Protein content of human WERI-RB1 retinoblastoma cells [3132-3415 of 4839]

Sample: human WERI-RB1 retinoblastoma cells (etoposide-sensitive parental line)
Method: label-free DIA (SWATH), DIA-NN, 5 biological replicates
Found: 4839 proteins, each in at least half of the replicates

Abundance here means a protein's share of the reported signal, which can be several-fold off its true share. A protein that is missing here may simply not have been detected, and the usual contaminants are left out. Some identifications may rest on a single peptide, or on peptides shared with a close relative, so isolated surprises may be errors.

RCL1, RNA 3'-terminal phosphate cyclase-like protein: 29 ppm
VKORC1L1, Vitamin K epoxide reductase complex subunit 1-like protein 1: 29 ppm
RNF181, E3 ubiquitin-protein ligase RNF181: 29 ppm
DDA1, DET1- and DDB1-associated protein 1: 29 ppm
EIF2B1, Translation initiation factor eIF2B subunit alpha: 29 ppm
PLEKHA5, Pleckstrin homology domain-containing family A member 5: 29 ppm
SCARB1, Scavenger receptor class B member 1: 29 ppm
WAPL, Wings apart-like protein homolog: 29 ppm
FHIT, Bis(5'-adenosyl)-triphosphatase: 29 ppm
PHRF1, PHD and RING finger domain-containing protein 1: 29 ppm
LIMS1, LIM and senescent cell antigen-like-containing domain protein 1: 29 ppm
COX7A2L, Cytochrome c oxidase subunit 7A2-like, mitochondrial: 29 ppm
GMEB1/GMEB2, Glucocorticoid modulatory element-binding protein 1: 29 ppm
HOOK1, Protein Hook homolog 1: 29 ppm
DTD1, D-aminoacyl-tRNA deacylase 1: 29 ppm
RBPJ, Recombining binding protein suppressor of hairless: 29 ppm
BNIP1, Vesicle transport protein SEC20: 29 ppm
AAK1, AP2-associated protein kinase 1: 29 ppm
UNC119, Protein unc-119 homolog A: 29 ppm
LCOR, Ligand-dependent corepressor: 29 ppm
ROCK2/ROCK1, Rho-associated protein kinase 2: 29 ppm
GINS4, DNA replication complex GINS protein SLD5: 29 ppm
NBN, Nibrin: 29 ppm
GCLM, Glutamate--cysteine ligase regulatory subunit: 29 ppm
UNK, RING finger protein unkempt homolog: 29 ppm
SETD3, Actin-histidine N-methyltransferase: 29 ppm
NT5C2, Cytosolic purine 5'-nucleotidase: 29 ppm
MAD2L2, Mitotic spindle assembly checkpoint protein MAD2B: 29 ppm
TFDP1, Transcription factor Dp-1: 28 ppm
OARD1, ADP-ribose glycohydrolase OARD1: 28 ppm, detected in 4 of 5
OLFM1, Noelin: 28 ppm
JAM3, Junctional adhesion molecule C: 28 ppm
PVR, Poliovirus receptor: 28 ppm
NFASC, Neurofascin: 28 ppm, detected in 4 of 5
HSD17B4, Peroxisomal multifunctional enzyme type 2: 28 ppm
NARS2, Asparaginyl-tRNA synthetase: 28 ppm
ASPH, Aspartyl/asparaginyl beta-hydroxylase: 28 ppm, detected in 4 of 5
SSR3, Translocon-associated protein subunit gamma: 28 ppm
ELAVL2/ELAVL4, ELAV-like protein 2: 28 ppm
SAMD1, Sterile alpha motif domain-containing protein 1: 28 ppm
CA4, Carbonic anhydrase 4: 28 ppm
MIS12, Protein MIS12 homolog: 28 ppm
C5orf24, UPF0461 protein C5orf24: 28 ppm
PEX5, Peroxisomal targeting signal 1 receptor: 28 ppm
UPF2, Regulator of nonsense transcripts 2: 28 ppm
MRPL22, Large ribosomal subunit protein uL22m: 28 ppm
DCUN1D5, DCN1-like protein 5: 28 ppm
NSMCE4A, Non-structural maintenance of chromosomes element 4 homolog A: 28 ppm
TCF3, Transcription factor E2-alpha: 28 ppm
RIMOC1, RAB7A-interacting MON1-CCZ1 complex subunit 1: 28 ppm
FAM3C, Protein FAM3C: 28 ppm
CPT2, Carnitine O-palmitoyltransferase 2, mitochondrial: 28 ppm
AP3M1, AP-3 complex subunit mu-1: 28 ppm
GCFC2, Intron Large complex component GCFC2: 28 ppm
TIMM21, Mitochondrial import inner membrane translocase subunit Tim21: 28 ppm
GBF1, Golgi-specific brefeldin A-resistance guanine nucleotide exchange factor 1: 28 ppm
SLC16A1, Monocarboxylate transporter 1: 28 ppm
MSRA, Mitochondrial peptide methionine sulfoxide reductase: 28 ppm
TMEM109, Voltage-gated monoatomic cation channel TMEM109: 28 ppm
RNF113A/RNF113B, E3 ubiquitin-protein ligase RNF113A: 28 ppm
DSN1, Kinetochore-associated protein DSN1 homolog: 28 ppm
CARMIL2, Capping protein, Arp2/3 and myosin-I linker protein 2: 28 ppm
TSR1, Pre-rRNA-processing protein TSR1 homolog: 28 ppm
OGFR, Opioid growth factor receptor: 28 ppm
PEX5L, PEX5-related protein: 28 ppm
DIAPH1, Protein diaphanous homolog 1: 28 ppm
WASHC3, WASH complex subunit 3: 28 ppm
ZNF516, Zinc finger protein 516: 28 ppm
PRSS12, Neurotrypsin: 28 ppm
TACO1, Translational activator of cytochrome c oxidase 1: 28 ppm
NIP7, 60S ribosome subunit biogenesis protein NIP7 homolog: 28 ppm, detected in 4 of 5
PRNP, Major prion protein: 28 ppm
MEF2D, Myocyte-specific enhancer factor 2D: 27 ppm
LCMT1, Leucine carboxyl methyltransferase 1: 27 ppm
MRM3, rRNA methyltransferase 3, mitochondrial: 27 ppm
GTF3C1, General transcription factor 3C polypeptide 1: 27 ppm
POLR2G, DNA-directed RNA polymerase II subunit RPB7: 27 ppm
MRPS33, Small ribosomal subunit protein mS33: 27 ppm
MIA3, Transport and Golgi organization protein 1 homolog: 27 ppm
ESRRG, Estrogen-related receptor gamma: 27 ppm
DPH3, Diphthamide biosynthesis protein 3: 27 ppm
SESN2, Sestrin-2: 27 ppm, detected in 4 of 5
GTF3C2, General transcription factor 3C polypeptide 2: 27 ppm
POLR2H, DNA-directed RNA polymerases I, II, and III subunit RPABC3: 27 ppm
AKAP12, A-kinase anchor protein 12: 27 ppm
NDE1/NDEL1, Nuclear distribution protein nudE homolog 1: 27 ppm
MRPL55, Large ribosomal subunit protein mL55: 27 ppm
JUND, Transcription factor JunD: 27 ppm
ZMYM4, Zinc finger MYM-type protein 4: 27 ppm
MGME1, Mitochondrial genome maintenance exonuclease 1: 27 ppm
TUBGCP3, Gamma-tubulin complex component 3: 27 ppm
PELO, Protein pelota homolog: 27 ppm
PPP3CC/PPP3CA/PPP3CB, Serine/threonine-protein phosphatase 2B catalytic subunit gamma isoform: 27 ppm
GGPS1, Geranylgeranyl pyrophosphate synthase: 27 ppm
GTF2A2, Transcription initiation factor IIA subunit 2: 27 ppm
BMS1, Ribosome biogenesis protein BMS1 homolog: 27 ppm
MORC2, ATPase MORC2: 27 ppm
SURF1, Surfeit locus protein 1: 27 ppm
MGST2, Microsomal glutathione S-transferase 2: 27 ppm
EARS2, Nondiscriminating glutamyl-tRNA synthetase EARS2, mitochondrial: 27 ppm
FXYD6, FXYD domain-containing ion transport regulator 6: 27 ppm
RAB15, Ras-related protein Rab-15: 27 ppm
BAG4, BAG family molecular chaperone regulator 4: 27 ppm
PCYT2, Ethanolamine-phosphate cytidylyltransferase: 27 ppm
CMAS, N-acylneuraminate cytidylyltransferase: 27 ppm
SMC6, Structural maintenance of chromosomes protein 6: 27 ppm
MAP2K2, Dual specificity mitogen-activated protein kinase kinase 2: 27 ppm
SLC37A4, Glucose-6-phosphate exchanger SLC37A4: 27 ppm, detected in 4 of 5
TCF20, Transcription factor 20: 27 ppm
KYAT3, Kynurenine--oxoglutarate transaminase 3: 27 ppm
MRPS21, Small ribosomal subunit protein bS21m: 27 ppm
ATP6V0C, V-type proton ATPase 16 kDa proteolipid subunit c: 27 ppm
USP47, Ubiquitin carboxyl-terminal hydrolase 47: 27 ppm
MED30, Mediator of RNA polymerase II transcription subunit 30: 27 ppm
SDF2L1, Stromal cell-derived factor 2-like protein 1: 27 ppm
SORT1, Sortilin: 27 ppm
GPRIN1, G protein-regulated inducer of neurite outgrowth 1: 27 ppm
BACC1, BPTF-associated chromatin complex component 1: 27 ppm
TMEM70, Transmembrane protein 70, mitochondrial: 27 ppm
SH3KBP1, SH3 domain-containing kinase-binding protein 1: 27 ppm
SVIP, Small VCP/p97-interacting protein: 26 ppm
EPHX2, Bifunctional epoxide hydrolase 2: 26 ppm, detected in 4 of 5
SMARCA1, SWI/SNF-related matrix-associated actin-dependent regulator of chromatin subfamily A member 1: 26 ppm
DERA, Deoxyribose-phosphate aldolase: 26 ppm
POLR3F, DNA-directed RNA polymerase III subunit RPC6: 26 ppm
LIMCH1, LIM and calponin homology domains-containing protein 1: 26 ppm
SALL2, Sal-like protein 2: 26 ppm
AMDHD2, N-acetylglucosamine-6-phosphate deacetylase: 26 ppm
PHF23, PHD finger protein 23: 26 ppm
FHL3, Four and a half LIM domains protein 3: 26 ppm
ECSIT, Evolutionarily conserved signaling intermediate in Toll pathway, mitochondrial: 26 ppm
SMC5, Structural maintenance of chromosomes protein 5: 26 ppm
MRPL15, Large ribosomal subunit protein uL15m: 26 ppm
PIGS, GPI-anchor transamidase component PIGS: 26 ppm
GSK3A, Glycogen synthase kinase-3 alpha: 26 ppm
ERCC5, DNA excision repair protein ERCC-5: 26 ppm
RRP12, RRP12-like protein: 26 ppm
C1orf198, Uncharacterized protein C1orf198: 26 ppm
PTP4A2, Protein tyrosine phosphatase type IVA 2: 26 ppm, detected in 4 of 5
MTHFS, 5-formyltetrahydrofolate cyclo-ligase: 26 ppm
LARP4B, La-related protein 4B: 26 ppm
DLG4, Disks large homolog 4: 26 ppm
XAB2, Pre-mRNA-splicing factor SYF1: 26 ppm
COMMD6, COMM domain-containing protein 6: 26 ppm
RBFOX1/RBFOX2/RBFOX3, RNA binding protein fox-1 homolog 1: 26 ppm
DNAJC11, DnaJ homolog subfamily C member 11: 26 ppm
SCPEP1, Retinoid-inducible serine carboxypeptidase: 26 ppm
ARL6IP6, ADP-ribosylation factor-like protein 6-interacting protein 6: 26 ppm, detected in 4 of 5
R3HCC1, R3H and coiled-coil domain-containing protein 1: 26 ppm
NOP9, Nucleolar protein 9: 26 ppm
BAD, Bcl2-associated agonist of cell death: 26 ppm
PDCD2L, Programmed cell death protein 2-like: 26 ppm
PDE4DIP, Myomegalin: 26 ppm
SUPV3L1, ATP-dependent RNA helicase SUPV3L1, mitochondrial: 26 ppm
FECH, Ferrochelatase, mitochondrial: 26 ppm
BSDC1, BSD domain-containing protein 1: 26 ppm
ZW10, Centromere/kinetochore protein zw10 homolog: 26 ppm
NRBP1, Nuclear receptor-binding protein: 26 ppm
DCUN1D1, DCN1-like protein 1: 26 ppm
HCCS, Holocytochrome c-type synthase: 26 ppm
EHMT1, Histone-lysine N-methyltransferase EHMT1: 26 ppm
MAK16, Protein MAK16 homolog: 26 ppm
MSRB2, Methionine-R-sulfoxide reductase B2, mitochondrial: 26 ppm
CKAP2, Cytoskeleton-associated protein 2: 26 ppm
CD81, CD81 antigen: 26 ppm
DDX56, Probable ATP-dependent RNA helicase DDX56: 26 ppm
BPGM, Bisphosphoglycerate mutase: 26 ppm
ZC3HC1, Zinc finger C3HC-type protein 1: 26 ppm
NAP1L5, Nucleosome assembly protein 1-like 5: 26 ppm
RRP36, Ribosomal RNA processing protein 36 homolog: 26 ppm
CAMSAP1, Calmodulin-regulated spectrin-associated protein 1: 26 ppm
FAM20B, Glycosaminoglycan xylosylkinase: 26 ppm
SMURF1, E3 ubiquitin-protein ligase SMURF1: 26 ppm
RBBP6, E3 ubiquitin-protein ligase RBBP6: 26 ppm
ARID4B, AT-rich interactive domain-containing protein 4B: 26 ppm
ZNG1C/ZNG1B/ZNG1A/…, Zinc-regulated GTPase metalloprotein activator 1C: 26 ppm
RP2, Protein XRP2: 26 ppm
ZNF148, Zinc finger protein 148: 26 ppm
RALBP1, RalA-binding protein 1: 26 ppm
YBEY, Endoribonuclease YbeY: 25 ppm, detected in 4 of 5
WDR3, WD repeat-containing protein 3: 25 ppm
CDK5, Cyclin-dependent kinase 5: 25 ppm
DBT, Lipoamide acyltransferase component of branched-chain alpha-keto acid dehydrogenase complex, mitochondrial: 25 ppm
UTP3, Something about silencing protein 10: 25 ppm
SIRT1, NAD-dependent protein deacetylase sirtuin-1: 25 ppm
LSS, Lanosterol synthase: 25 ppm
BABAM1, BRISC and BRCA1-A complex member 1: 25 ppm
MAN2B1, Lysosomal alpha-mannosidase: 25 ppm
SCRN3, Secernin-3: 25 ppm, detected in 4 of 5
PIMREG, Protein PIMREG: 25 ppm
STX1B, Syntaxin-1B: 25 ppm
CNPY4, Protein canopy homolog 4: 25 ppm
ZCCHC9, Zinc finger CCHC domain-containing protein 9: 25 ppm
POLR1F, DNA-directed RNA polymerase I subunit RPA43: 25 ppm
NCOA1, Nuclear receptor coactivator 1: 25 ppm
SASH1, SAM and SH3 domain-containing protein 1: 25 ppm
NOVA2/NOVA1, RNA-binding protein Nova-2: 25 ppm
FAM241A, Uncharacterized protein FAM241A: 25 ppm
GOSR2, Golgi SNAP receptor complex member 2: 25 ppm
NSRP1, Nuclear speckle splicing regulatory protein 1: 25 ppm
KAT7, Histone acetyltransferase KAT7: 25 ppm
TEX264, Testis-expressed protein 264: 25 ppm
MFGE8, Lactadherin: 25 ppm
SYT2, Synaptotagmin-2: 25 ppm
STAG1, Cohesin subunit SA-1: 25 ppm
ING5/ING4, Inhibitor of growth protein 5: 25 ppm
SCNM1, Sodium channel modifier 1: 25 ppm
DIMT1, Dimethyladenosine transferase: 25 ppm
PDXDC1, Pyridoxal-dependent decarboxylase domain-containing protein 1: 25 ppm
CCDC91, Coiled-coil domain-containing protein 91: 25 ppm
EXOC5, Exocyst complex component 5: 25 ppm
CHD1, Chromodomain-helicase-DNA-binding protein 1: 25 ppm
PI4KB, Phosphatidylinositol 4-kinase beta: 25 ppm
TMCC2, Transmembrane and coiled-coil domains protein 2: 25 ppm
SEC24B, Protein transport protein Sec24B: 25 ppm
TOLLIP, Toll-interacting protein: 25 ppm
ZC2HC1A, Zinc finger C2HC domain-containing protein 1A: 25 ppm
MTMR2, Phosphatidylinositol-3,5-bisphosphate 3-phosphatase MTMR2: 25 ppm
CTDSPL2, CTD small phosphatase-like protein 2: 25 ppm
YIPF4, Protein YIPF4: 25 ppm
FAHD2B/FAHD2A, Oxaloacetate tautomerase FAHD2B, mitochondrial: 25 ppm
PLGRKT, Plasminogen receptor (KT): 25 ppm
DYNLT1, Dynein light chain Tctex-type 1: 25 ppm
GLDC, Glycine dehydrogenase (decarboxylating), mitochondrial: 25 ppm
NOC3L, Nucleolar complex protein 3 homolog: 25 ppm
SERPINE2, Glia-derived nexin: 24 ppm
C1orf52, UPF0690 protein C1orf52: 24 ppm
MYO1B, Unconventional myosin-Ib: 24 ppm
PATL1, Protein PAT1 homolog 1: 24 ppm
BOLA3, BolA-like protein 3: 24 ppm
RAB18, Ras-related protein Rab-18: 24 ppm
TXNDC9, Thioredoxin domain-containing protein 9: 24 ppm
SEPTIN4, Septin-4: 24 ppm
TMCO1, Calcium load-activated calcium channel: 24 ppm
PRMT3, Protein arginine N-methyltransferase 3: 24 ppm
RBM7, RNA-binding protein 7: 24 ppm
RDH14, Retinol dehydrogenase 14: 24 ppm
KCMF1, E3 ubiquitin-protein ligase KCMF1: 24 ppm
CDC27, Cell division cycle protein 27 homolog: 24 ppm
ATP13A1, Endoplasmic reticulum transmembrane helix translocase: 24 ppm
TMEM192, Transmembrane protein 192: 24 ppm
CDC40, Pre-mRNA-processing factor 17: 24 ppm
CDCA3, Cell division cycle-associated protein 3: 24 ppm
MAP2K7, Dual specificity mitogen-activated protein kinase kinase 7: 24 ppm
PLS1, Plastin-1: 24 ppm
MMTAG2, Multiple myeloma tumor-associated protein 2: 24 ppm
MTNAP1, Mitochondrial nucleoid-associated protein 1: 24 ppm
ZNF385A, Zinc finger protein 385A: 24 ppm
PITPNA, Phosphatidylinositol transfer protein alpha isoform: 24 ppm
NSMCE1, Non-structural maintenance of chromosomes element 1 homolog: 24 ppm
LLPH, Protein LLP homolog: 24 ppm
FAM114A1, Protein NOXP20: 24 ppm
AGRN, Agrin: 24 ppm, detected in 4 of 5
LRRC20, Leucine-rich repeat-containing protein 20: 24 ppm
EIF2B4, Translation initiation factor eIF2B subunit delta: 24 ppm
ELP1, Elongator complex protein 1: 24 ppm
MAVS, Mitochondrial antiviral-signaling protein: 24 ppm
FAM107B, Protein FAM107B: 24 ppm
ACO1, Cytoplasmic aconitate hydratase: 24 ppm
MICOS10, MICOS complex subunit MIC10: 24 ppm, detected in 4 of 5
ZNRF2, E3 ubiquitin-protein ligase ZNRF2: 24 ppm
INTS3, Integrator complex subunit 3: 24 ppm
CUL5, Cullin-5: 24 ppm
ZNF316, Zinc finger protein 316: 24 ppm
POLR3D, DNA-directed RNA polymerase III subunit RPC4: 24 ppm
VKORC1, Vitamin K epoxide reductase complex subunit 1: 24 ppm
SMARCD2, SWI/SNF-related matrix-associated actin-dependent regulator of chromatin subfamily D member 2: 24 ppm
CHMP2B, Charged multivesicular body protein 2b: 24 ppm
PARD6G/PARD6A/PARD6B, Partitioning defective 6 homolog gamma: 24 ppm
ZFPL1, Zinc finger protein-like 1: 24 ppm, detected in 4 of 5
MTIF2, Translation initiation factor IF-2, mitochondrial: 24 ppm
RBM34, RNA-binding protein 34: 24 ppm
GLUL, Glutamine synthetase: 24 ppm, detected in 4 of 5
MRPS10, Small ribosomal subunit protein uS10m: 24 ppm, detected in 4 of 5
NUP188, Nucleoporin NUP188: 24 ppm
ARHGEF16, Rho guanine nucleotide exchange factor 16: 24 ppm
DST, Dystonin: 24 ppm
SAT2, Thialysine N-epsilon-acetyltransferase: 24 ppm, detected in 3 of 5
PURB, Transcriptional regulator protein Pur-beta: 24 ppm
SCO1, Protein SCO1 homolog, mitochondrial: 24 ppm, detected in 4 of 5
MRPL3, Large ribosomal subunit protein uL3m: 24 ppm
POLE4, DNA polymerase epsilon subunit 4: 24 ppm
AHCTF1, Protein ELYS: 24 ppm
CUX1, Homeobox protein cut-like 1: 24 ppm